Alpha-galactosidase (APZ42_032177), Daphnia magna

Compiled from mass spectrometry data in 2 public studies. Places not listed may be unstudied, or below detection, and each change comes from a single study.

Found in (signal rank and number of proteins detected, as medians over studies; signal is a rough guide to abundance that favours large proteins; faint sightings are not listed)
* whole body — no. 720 of 4400 (1 study)
* whole organism — no. 1100 of 2300 (1 study)
* gut — no. 1700 of 5000 (1 study)